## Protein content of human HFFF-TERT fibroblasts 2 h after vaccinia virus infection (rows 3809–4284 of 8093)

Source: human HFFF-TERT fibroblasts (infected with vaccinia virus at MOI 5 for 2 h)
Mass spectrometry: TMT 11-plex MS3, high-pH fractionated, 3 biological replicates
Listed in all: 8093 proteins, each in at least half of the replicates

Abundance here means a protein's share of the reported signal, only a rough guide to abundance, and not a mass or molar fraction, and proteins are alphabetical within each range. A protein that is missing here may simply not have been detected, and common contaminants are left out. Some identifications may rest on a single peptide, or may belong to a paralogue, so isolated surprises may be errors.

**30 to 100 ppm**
symbol	protein name
AAMP	Angio-associated migratory cell protein
AAR2	Protein AAR2 homolog
AARSD1	Alanyl-tRNA editing protein Aarsd1
ABHD14B	Putative protein-lysine deacylase ABHD14B
ABHD16A	Phosphatidylserine lipase ABHD16A
ABL1	Tyrosine-protein kinase ABL1
ACADS	Short-chain specific acyl-CoA dehydrogenase, mitochondrial
ACADSB	Short/branched chain specific acyl-CoA dehydrogenase, mitochondrial
ACP2	Lysosomal acid phosphatase
ADO	2-aminoethanethiol dioxygenase
ADPRS	ADP-ribosylhydrolase ARH3
AEBP1	Adipocyte enhancer-binding protein 1
AFG2B	ATPase family gene 2 protein homolog B
AGFG2	Arf-GAP domain and FG repeat-containing protein 2
AGPAT5	1-acyl-sn-glycerol-3-phosphate acyltransferase epsilon
AHDC1	Transcription factor Gibbin
AKAP10	A-kinase anchor protein 10, mitochondrial
AKAP17A	A-kinase anchor protein 17A
ALG11	GDP-Man:Man(3)GlcNAc(2)-PP-Dol alpha-1,2-mannosyltransferase
ALKBH5	RNA demethylase ALKBH5
ALKBH8	tRNA (carboxymethyluridine(34)-5-O)-methyltransferase ALKBH8
ALPK2	Alpha-protein kinase 2
ALS2	Alsin
AMPH	Amphiphysin
ANAPC16	Anaphase-promoting complex subunit 16
ANTXR1	Anthrax toxin receptor 1
AP4E1	AP-4 complex subunit epsilon-1
APC	Adenomatous polyposis coli protein
ARAF	Serine/threonine-protein kinase A-Raf
ARAP3	Arf-GAP with Rho-GAP domain, ANK repeat and PH domain-containing protein 3
ARHGEF11	Rho guanine nucleotide exchange factor 11
ARHGEF28	Rho guanine nucleotide exchange factor 28
ARID5B	AT-rich interactive domain-containing protein 5B
ARL6IP4	ADP-ribosylation factor-like protein 6-interacting protein 4
ASPM	Abnormal spindle-like microcephaly-associated protein
ATG3	Ubiquitin-like-conjugating enzyme ATG3
ATG5	Autophagy protein 5
ATP5ME	ATP synthase F(0) complex subunit e, mitochondrial
ATP6V0A1	V-type proton ATPase 116 kDa subunit a 1
ATP7A	Copper-transporting ATPase 1
AUP1	Lipid droplet-regulating VLDL assembly factor AUP1
B3GLCT	Beta-1,3-glucosyltransferase
BABAM2	BRISC and BRCA1-A complex member 2
BAZ2A	Bromodomain adjacent to zinc finger domain protein 2A
BCAR3	Breast cancer anti-estrogen resistance protein 3
BDH2	Dehydrogenase/reductase SDR family member 6
BECN1	Beclin-1
BNIP1	Vesicle transport protein SEC20
BOLA2	BolA-like protein 2
BROX	BRO1 domain-containing protein BROX
BST1	ADP-ribosyl cyclase/cyclic ADP-ribose hydrolase 2
C1orf174	UPF0688 protein C1orf174
C5orf22	UPF0489 protein C5orf22
CABIN1	Calcineurin-binding protein cabin-1
CACTIN	Splicing factor Cactin
CALCOCO1	Calcium-binding and coiled-coil domain-containing protein 1
CAMK4	Calcium/calmodulin-dependent protein kinase type IV
CANT1	Soluble calcium-activated nucleotidase 1
CARS2	Probable cysteine--tRNA ligase, mitochondrial
CASP4	Caspase-4
CCDC12	Coiled-coil domain-containing protein 12
CCDC134	Coiled-coil domain-containing protein 134
CCDC137	Coiled-coil domain-containing protein 137
CCDC186	Coiled-coil domain-containing protein 186
CCDC91	Coiled-coil domain-containing protein 91
CCNT1	Cyclin-T1
CD276	CD276 antigen
CDK16	Cyclin-dependent kinase 16
CDK6	Cyclin-dependent kinase 6
CENPC	Centromere protein C
CENPU	Centromere protein U
CEP44	Centrosomal protein of 44 kDa
CGAS	Cyclic GMP-AMP synthase
CHAF1A	Chromatin assembly factor 1 subunit A
CHCHD4	Mitochondrial intermembrane space import and assembly protein 40
CHSY1	Chondroitin sulfate synthase 1
CHURC1	Protein Churchill
CLASRP	CLK4-associating serine/arginine rich protein
CLCN7	H(+)/Cl(-) exchange transporter 7
CLEC3B	Tetranectin
CNOT2	CCR4-NOT transcription complex subunit 2
COASY	Bifunctional coenzyme A synthase
COG8	Conserved oligomeric Golgi complex subunit 8
COMMD10	COMM domain-containing protein 10
COPZ2	Coatomer subunit zeta-2
COX17	Cytochrome c oxidase copper chaperone
COX7C	Cytochrome c oxidase subunit 7C, mitochondrial
CPSF4	Cleavage and polyadenylation specificity factor subunit 4
CPXM2	Inactive carboxypeptidase-like protein X2
CREB1	Cyclic AMP-responsive element-binding protein 1
CRELD2	Protein disulfide isomerase CRELD2
CRYZL1	Quinone oxidoreductase-like protein 1
CSNK1G3	Casein kinase I isoform gamma-3
CTH	Cystathionine gamma-lyase
CUL7	Cullin-7
CXXC1	CXXC-type zinc finger protein 1
CYB5A	Cytochrome b5
CYGB	Cytoglobin
DCTD	Deoxycytidylate deaminase
DCUN1D1	DCN1-like protein 1
DDRGK1	DDRGK domain-containing protein 1
DDX19A	ATP-dependent RNA helicase DDX19A
DDX49	Probable ATP-dependent RNA helicase DDX49
DHTKD1	2-oxoadipate dehydrogenase complex component E1
DIP2C	Disco-interacting protein 2 homolog C
DMXL1	DmX-like protein 1
DNAJB14	DnaJ homolog subfamily B member 14
DNAJB6	DnaJ homolog subfamily B member 6
DNAJC17	DnaJ homolog subfamily C member 17
DNAJC19	Mitochondrial import inner membrane translocase subunit TIM14
DNAJC5	DnaJ homolog subfamily C member 5
DNAJC6	Auxilin
DPM1	Dolichol-phosphate mannosyltransferase subunit 1
DTNBP1	Dysbindin
DUS2	tRNA-dihydrouridine(20) synthase [NAD(P)+]-like
DUSP12	Dual specificity protein phosphatase 12
DYRK1A	Dual specificity tyrosine-phosphorylation-regulated kinase 1A
ECD	Protein ecdysoneless homolog
ECI1	Enoyl-CoA delta isomerase 1, mitochondrial
EDEM3	ER degradation-enhancing alpha-mannosidase-like protein 3
EEF2K	Eukaryotic elongation factor 2 kinase
EHHADH	Peroxisomal bifunctional enzyme
EHMT2	Histone-lysine N-methyltransferase EHMT2
EIF2B2	Translation initiation factor eIF2B subunit beta
EIF4EBP1	Eukaryotic translation initiation factor 4E-binding protein 1
ELL	RNA polymerase II elongation factor ELL
ELMOD2	ELMO domain-containing protein 2
ELP4	Elongator complex protein 4
EPN2	Epsin-2
ERCC5	DNA excision repair protein ERCC-5
EVI5L	EVI5-like protein
EXOSC6	Exosome complex component MTR3
EZH2	Histone-lysine N-methyltransferase EZH2
FAM111A	Serine protease FAM111A
FAM118B	Protein FAM118B
FAM177A1	Protein FAM177A1
FBXL20	F-box/LRR-repeat protein 20
FBXO38	F-box only protein 38
FBXO9	F-box only protein 9
FER	Tyrosine-protein kinase Fer
FIBP	Acidic fibroblast growth factor intracellular-binding protein
FKBP11	Peptidyl-prolyl cis-trans isomerase FKBP11
FOXK2	Forkhead box protein K2
FRY	Protein furry homolog
FSD1	Fibronectin type III and SPRY domain-containing protein 1
FST	Follistatin
FTH1	Ferritin heavy chain
GABARAPL2	Gamma-aminobutyric acid receptor-associated protein-like 2
GALC	Galactocerebrosidase
GALNT1	Polypeptide N-acetylgalactosaminyltransferase 1
GALNT5	Polypeptide N-acetylgalactosaminyltransferase 5
GCDH	Glutaryl-CoA dehydrogenase, mitochondrial
GCFC2	Intron Large complex component GCFC2
GCLC	Glutamate--cysteine ligase catalytic subunit
GCSH	Glycine cleavage system H protein, mitochondrial
GGPS1	Geranylgeranyl pyrophosphate synthase
GHITM	Growth hormone-inducible transmembrane protein
GJA1	Gap junction alpha-1 protein
GLA	Alpha-galactosidase A
GNB1L	Guanine nucleotide-binding protein subunit beta-like protein 1
GORAB	RAB6-interacting golgin
GPALPP1	GPALPP motifs-containing protein 1
GPNMB	Transmembrane glycoprotein NMB
GRWD1	Glutamate-rich WD repeat-containing protein 1
GTF2H1	General transcription factor IIH subunit 1
GTF3C2	General transcription factor 3C polypeptide 2
GTPBP10	GTP-binding protein 10
HCCS	Holocytochrome c-type synthase
HELZ	Probable helicase with zinc finger domain
HEXIM1	Protein HEXIM1
HINT3	Adenosine 5'-monophosphoramidase HINT3
HIP1R	Huntingtin-interacting protein 1-related protein
HMGN1	Non-histone chromosomal protein HMG-14
HPS5	BLOC-2 complex member HPS5
HTATIP2	Protein HTATIP2
HYPK	Huntingtin-interacting protein K
IDH3G	Isocitrate dehydrogenase [NAD] subunit gamma, mitochondrial
IFI35	Interferon-induced 35 kDa protein
IFNGR1	Interferon gamma receptor 1
IFT81	Intraflagellar transport protein 81 homolog
INPP5A	Inositol polyphosphate-5-phosphatase A
INSR	Insulin receptor
INTS14	Integrator complex subunit 14
INTS2	Integrator complex subunit 2
INTS8	Integrator complex subunit 8
IPO11	Importin-11
JAM3	Junctional adhesion molecule C
JMJD1C	Probable JmjC domain-containing histone demethylation protein 2C
JMY	Junction-mediating and -regulatory protein
JUNB	Transcription factor JunB
KAT7	Histone acetyltransferase KAT7
KCMF1	E3 ubiquitin-protein ligase KCMF1
KCTD10	BTB/POZ domain-containing adapter for CUL3-mediated RhoA degradation protein 3
KCTD5	BTB/POZ domain-containing protein KCTD5
KDM4B	Lysine-specific demethylase 4B
KIAA1191	Putative monooxygenase p33MONOX
KIF20B	Kinesin-like protein KIF20B
KIN	DNA/RNA-binding protein KIN17
KLHL22	Kelch-like protein 22
LAMTOR5	Ragulator complex protein LAMTOR5
LAYN	Layilin
LCLAT1	Lysocardiolipin acyltransferase 1
LDB3	LIM domain-binding protein 3
LGALS8	Galectin-8
LIN54	Protein lin-54 homolog
LMF2	Lipase maturation factor 2
LONP2	Lon protease homolog 2, peroxisomal
LOXL3	Lysyl oxidase homolog 3
LSM7	U6 snRNA-associated Sm-like protein LSm7
LTV1	Protein LTV1 homolog
LZTFL1	Leucine zipper transcription factor-like protein 1
LZTS2	Leucine zipper putative tumor suppressor 2
M6PR	Cation-dependent mannose-6-phosphate receptor
MAB21L2	Protein mab-21-like 2
MAN1A2	Mannosyl-oligosaccharide 1,2-alpha-mannosidase IB
MAP2	Microtubule-associated protein 2
MAPK7	Mitogen-activated protein kinase 7
MAPKAP1	Target of rapamycin complex 2 subunit MAPKAP1
MAPKBP1	Mitogen-activated protein kinase-binding protein 1
MCM8	DNA helicase MCM8
MED24	Mediator of RNA polymerase II transcription subunit 24
MGAT1	Alpha-1,3-mannosyl-glycoprotein 2-beta-N-acetylglucosaminyltransferase
MICALL2	MICAL-like protein 2
MICOS13	MICOS complex subunit MIC13
MID1	E3 ubiquitin-protein ligase Midline-1
MIF4GD	MIF4G domain-containing protein
MINPP1	Multiple inositol polyphosphate phosphatase 1
MLKL	Mixed lineage kinase domain-like protein
MPG	DNA-3-methyladenine glycosylase
MRPL13	Large ribosomal subunit protein uL13m
MRPL22	Large ribosomal subunit protein uL22m
MRPL27	Large ribosomal subunit protein bL27m
MRPL32	Large ribosomal subunit protein bL32m
MRPL38	Large ribosomal subunit protein mL38
MRPL43	Large ribosomal subunit protein mL43
MRPL48	Large ribosomal subunit protein mL48
MRPS11	Small ribosomal subunit protein uS11m
MRPS12	Small ribosomal subunit protein uS12m
MRPS17	Small ribosomal subunit protein uS17m
MRPS30	Large ribosomal subunit protein mL65
MRPS34	Small ribosomal subunit protein mS34
MRRF	Ribosome-recycling factor, mitochondrial
MSRA	Mitochondrial peptide methionine sulfoxide reductase
MTA3	Metastasis-associated protein MTA3
MYD88	Myeloid differentiation primary response protein MyD88
MYO15A	Unconventional myosin-XV
MYO9A	Unconventional myosin-IXa
NAA16	N-alpha-acetyltransferase 16, NatA auxiliary subunit
NAXD	ATP-dependent (S)-NAD(P)H-hydrate dehydratase
NCAPG2	Condensin-2 complex subunit G2
NDE1	Nuclear distribution protein nudE homolog 1
NDST1	Bifunctional heparan sulfate N-deacetylase/N-sulfotransferase 1
NDUFA12	NADH dehydrogenase [ubiquinone] 1 alpha subcomplex subunit 12
NDUFA2	NADH dehydrogenase [ubiquinone] 1 alpha subcomplex subunit 2
NDUFA8	NADH dehydrogenase [ubiquinone] 1 alpha subcomplex subunit 8
NDUFB6	NADH dehydrogenase [ubiquinone] 1 beta subcomplex subunit 6
NDUFB9	NADH dehydrogenase [ubiquinone] 1 beta subcomplex subunit 9
NDUFS6	NADH dehydrogenase [ubiquinone] iron-sulfur protein 6, mitochondrial
NEDD4L	E3 ubiquitin-protein ligase NEDD4-like
NFX1	Transcriptional repressor NF-X1
NGDN	Neuroguidin
NHP2	H/ACA ribonucleoprotein complex subunit 2
NHSL3	NHS-like protein 3
NIPSNAP3A	Protein NipSnap homolog 3A
NIT1	Deaminated glutathione amidase
NMNAT1	Nicotinamide/nicotinic acid mononucleotide adenylyltransferase 1
NPHP3	Nephrocystin-3
NQO2	Ribosyldihydronicotinamide dehydrogenase [quinone]
NRAS	GTPase NRas
NSMCE3	Non-structural maintenance of chromosomes element 3 homolog
NUDT1	Oxidized purine nucleoside triphosphate hydrolase
NUP42	Nucleoporin NUP42
NVL	Nuclear valosin-containing protein-like
ODF2	Outer dense fiber protein 2
OSBPL5	Oxysterol-binding protein-related protein 5
OTUD7B	OTU domain-containing protein 7B
PACSIN3	Protein kinase C and casein kinase substrate in neurons protein 3
PAG1	Phosphoprotein associated with glycosphingolipid-enriched microdomains 1
PALS1	Protein PALS1
PALS2	Protein PALS2
PARD3B	Partitioning defective 3 homolog B
PARG	Poly(ADP-ribose) glycohydrolase
PARP9	Protein mono-ADP-ribosyltransferase PARP9
PDGFRA	Platelet-derived growth factor receptor alpha
PDZD8	PDZ domain-containing protein 8
PEX3	Peroxisomal biogenesis factor 3
PHAX	Phosphorylated adapter RNA export protein
PI4KB	Phosphatidylinositol 4-kinase beta
PIBF1	Progesterone-induced-blocking factor 1
PIK3CA	Phosphatidylinositol 4,5-bisphosphate 3-kinase catalytic subunit alpha isoform
PIK3R4	Phosphoinositide 3-kinase regulatory subunit 4
PIR	Pirin
PITHD1	PITH domain-containing protein 1
PLAUR	Urokinase plasminogen activator surface receptor
PLCD1	1-phosphatidylinositol 4,5-bisphosphate phosphodiesterase delta-1
PLEKHA6	Pleckstrin homology domain-containing family A member 6
PLEKHM2	Pleckstrin homology domain-containing family M member 2
PM20D2	Xaa-Arg dipeptidase
PMVK	Phosphomevalonate kinase
POLA2	DNA polymerase alpha subunit B
POLB	DNA polymerase beta
POLR1B	DNA-directed RNA polymerase I subunit RPA2
POLR1C	DNA-directed RNA polymerases I and III subunit RPAC1
POLR2M	DNA-directed RNA polymerase II subunit GRINL1A
PPM1B	Protein phosphatase 1B
PPP4C	Serine/threonine-protein phosphatase 4 catalytic subunit
PPP4R3B	Serine/threonine-protein phosphatase 4 regulatory subunit 3B
PPP6R2	Serine/threonine-protein phosphatase 6 regulatory subunit 2
PRKAB1	5'-AMP-activated protein kinase subunit beta-1
PRKACB	cAMP-dependent protein kinase catalytic subunit beta
PRKRIP1	PRKR-interacting protein 1
PRSS23	Serine protease 23
PSMB8	Proteasome subunit beta type-8
PSMF1	Proteasome inhibitor PI31 subunit
PSMG1	Proteasome assembly chaperone 1
PTPN2	Tyrosine-protein phosphatase non-receptor type 2
PTPRF	Receptor-type tyrosine-protein phosphatase F
PUM2	Pumilio homolog 2
PVR	Poliovirus receptor
PYM1	Partner of Y14 and mago
QTRT1	Queuine tRNA-ribosyltransferase catalytic subunit 1
RAB11FIP1	Rab11 family-interacting protein 1
RAB4B	Ras-related protein Rab-4B
RAB5B	Ras-related protein Rab-5B
RAB8B	Ras-related protein Rab-8B
RALBP1	RalA-binding protein 1
RANBP9	Ran-binding protein 9
RBBP9	Serine hydrolase RBBP9
RBM15B	Putative RNA-binding protein 15B
RBM33	RNA-binding protein 33
RBM7	RNA-binding protein 7
RDH14	Retinol dehydrogenase 14
REEP4	Receptor expression-enhancing protein 4
RER1	Protein RER1
RGS10	Regulator of G-protein signaling 10
RIDA	2-iminobutanoate/2-iminopropanoate deaminase
RINT1	RAD50-interacting protein 1
RIOK2	Serine/threonine-protein kinase RIO2
RNF123	E3 ubiquitin-protein ligase RNF123
RNF25	E3 ubiquitin-protein ligase RNF25
RNGTT	mRNA-capping enzyme
RPA2	Replication protein A 32 kDa subunit
RPL37	Large ribosomal subunit protein eL37
RPL7L1	Ribosomal protein uL30-like
RPS19BP1	Active regulator of SIRT1
RPS4Y2	Small ribosomal subunit protein eS4, Y isoform 2
RRP7A	Ribosomal RNA-processing protein 7 homolog A
RSBN1L	Lysine-specific demethylase RSBN1L
RUFY2	RUN and FYVE domain-containing protein 2
RUFY3	Protein RUFY3
SAAL1	Protein SAAL1
SAMD9L	Sterile alpha motif domain-containing protein 9-like
SCARF2	Scavenger receptor class F member 2
SCFD2	Sec1 family domain-containing protein 2
SCIN	Scinderin
SCO1	Protein SCO1 homolog, mitochondrial
SCO2	Protein SCO2 homolog, mitochondrial
SDE2	Splicing regulator SDE2
SEPTIN5	Septin-5
SESTD1	SEC14 domain and spectrin repeat-containing protein 1
SETD1A	Histone-lysine N-methyltransferase SETD1A
SETX	Probable helicase senataxin
SF3B5	Splicing factor 3B subunit 5
SFSWAP	Splicing factor, suppressor of white-apricot homolog
SGCB	Beta-sarcoglycan
SGCE	Epsilon-sarcoglycan
SGPP1	Sphingosine-1-phosphate phosphatase 1
SH3D19	SH3 domain-containing protein 19
SH3RF1	E3 ubiquitin-protein ligase SH3RF1
SHOC2	Leucine-rich repeat protein SHOC-2
SIRT2	NAD-dependent protein deacetylase sirtuin-2
SKA3	Spindle and kinetochore-associated protein 3
SLC1A4	Neutral amino acid transporter A
SLC2A3	Solute carrier family 2, facilitated glucose transporter member 3
SLC30A9	Proton-coupled zinc antiporter SLC30A9, mitochondrial
SLC33A1	Acetyl-coenzyme A transporter 1
SLC35B2	Adenosine 3'-phospho 5'-phosphosulfate transporter 1
SLC38A2	Sodium-coupled neutral amino acid symporter 2
SLC44A2	Choline transporter-like protein 2
SLC9A1	Sodium/hydrogen exchanger 1
SMAP2	Stromal membrane-associated protein 2
SMG9	Nonsense-mediated mRNA decay factor SMG9
SMN1	Survival motor neuron protein
SMPD4	Sphingomyelin phosphodiesterase 4
SNF8	Vacuolar-sorting protein SNF8
SNRPC	U1 small nuclear ribonucleoprotein C
SNRPE	Small nuclear ribonucleoprotein E
SNX27	Sorting nexin-27
SORT1	Sortilin
SP140L	Nuclear body protein SP140-like protein
SP3	Transcription factor Sp3
SPATS2	Spermatogenesis-associated serine-rich protein 2
SPC25	Kinetochore protein Spc25
SRC	Proto-oncogene tyrosine-protein kinase Src
STAMBP	STAM-binding protein
STEAP3	Metalloreductase STEAP3
STK25	Serine/threonine-protein kinase 25
STON1	Stonin-1
STRIP1	Striatin-interacting protein 1
SYNJ1	Synaptojanin-1
SZRD1	SUZ RNA-binding domain-containing
TAPBP	Tapasin
TBC1D17	TBC1 domain family member 17
TBC1D24	TBC1 domain family member 24
TBRG4	FAST kinase domain-containing protein 4
TCIRG1	V-type proton ATPase 116 kDa subunit a 3
TCP11L1	T-complex protein 11-like protein 1
TDRD3	Tudor domain-containing protein 3
TECPR2	Tectonin beta-propeller repeat-containing protein 2
TEP1	Telomerase protein component 1
TERF2	Telomeric repeat-binding factor 2
TFPI	Tissue factor pathway inhibitor
TGFBRAP1	Transforming growth factor-beta receptor-associated protein 1
TGS1	Trimethylguanosine synthase
TIMM13	Mitochondrial import inner membrane translocase subunit Tim13
TLK1	Serine/threonine-protein kinase tousled-like 1
TLR9	Toll-like receptor 9
TMA16	Translation machinery-associated protein 16
TMCO3	Transmembrane and coiled-coil domain-containing protein 3
TMED4	Transmembrane emp24 domain-containing protein 4
TMED5	Transmembrane emp24 domain-containing protein 5
TMEM119	Transmembrane protein 119
TMEM131	Transmembrane protein 131
TMEM165	Putative divalent cation/proton antiporter TMEM165
TMEM192	Transmembrane protein 192
TMEM209	Transmembrane protein 209
TMEM30A	Cell cycle control protein 50A
TMOD1	Tropomodulin-1
TP53I11	Tumor protein p53-inducible protein 11
TRADD	Tumor necrosis factor receptor type 1-associated DEATH domain protein
TRAPPC10	Trafficking protein particle complex subunit 10
TRAPPC3	Trafficking protein particle complex subunit 3
TRAPPC9	Trafficking protein particle complex subunit 9
TRERF1	Transcriptional-regulating factor 1
TRIM4	E3 ubiquitin-protein ligase TRIM4
TRMT112	Multifunctional methyltransferase subunit TRM112-like protein
TRUB1	Pseudouridylate synthase TRUB1
TSEN34	tRNA-splicing endonuclease subunit Sen34
TSN	Translin
TTC13	Tetratricopeptide repeat protein 13
TTC9C	Tetratricopeptide repeat protein 9C
TTI2	TELO2-interacting protein 2
TUT4	Terminal uridylyltransferase 4
TXLNG	Gamma-taxilin
TXNIP	Thioredoxin-interacting protein
TYMS	Thymidylate synthase
UBE2L6	Ubiquitin/ISG15-conjugating enzyme E2 L6
UBQLN4	Ubiquilin-4
UBXN6	UBX domain-containing protein 6
URB2	Unhealthy ribosome biogenesis protein 2 homolog
USP25	Ubiquitin carboxyl-terminal hydrolase 25
UVRAG	UV radiation resistance-associated gene protein
VAMP7	Vesicle-associated membrane protein 7
VPS51	Vacuolar protein sorting-associated protein 51 homolog
VSIR	V-type immunoglobulin domain-containing suppressor of T-cell activation
WDFY3	WD repeat and FYVE domain-containing protein 3
WDR4	tRNA (guanine-N(7)-)-methyltransferase non-catalytic subunit WDR4
WDR41	WD repeat-containing protein 41
WDR74	WD repeat-containing protein 74
WDR91	WD repeat-containing protein 91
WLS	Protein wntless homolog
WRN	Bifunctional 3'-5' exonuclease/ATP-dependent helicase WRN
WRNIP1	ATPase WRNIP1
XPO4	Exportin-4
XXYLT1	Xyloside xylosyltransferase 1
ZC3HAV1L	Zinc finger CCCH-type antiviral protein 1-like
ZDHHC5	Palmitoyltransferase ZDHHC5
ZFC3H1	Zinc finger C3H1 domain-containing protein
ZNF143	Zinc finger protein 143
ZNF516	Zinc finger protein 516
ZNF609	Zinc finger protein 609
ZNF644	Zinc finger protein 644
ZNF687	Zinc finger protein 687
ZNF800	Zinc finger protein 800
ZNF830	Zinc finger protein 830
ZNRD2	Protein ZNRD2